**Plasmodium falciparum PF3D7_0705300 Origin recognition complex subunit 2 [Q8IC17]**

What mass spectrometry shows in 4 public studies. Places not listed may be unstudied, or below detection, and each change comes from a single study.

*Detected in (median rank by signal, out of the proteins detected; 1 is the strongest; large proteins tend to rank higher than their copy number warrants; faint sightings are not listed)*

- stage V gametocytes; rank 1500 of 2300 (1 study)
- gametocytes; rank 2600 of 4300 (1 study)
- cultured cells; rank 2500 of 3800 (2 studies, 2200 to 2800)
- asexual blood stage (Plasmodium falciparum with Homo sapiens); rank 3200 of 5900 (1 study)

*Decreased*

- Plasmodium falciparum parasites in cultured human red blood cells, whole cell lysate | GID2 knockout vs wild type | 2x (n=5)
- Plasmodium falciparum IGP2 gametocytes in cultured human red blood cells | DPL deletion vs wild type, day 6 | 3.4x (n=4)
- Plasmodium falciparum IGP2 gametocytes in cultured human red blood cells | DPL deletion vs wild type, day 9 | 3.7x (n=4)
- Plasmodium falciparum IGP2 gametocytes in cultured human red blood cells | DPL deletion vs wild type, day 12 | 5.3x (n=4)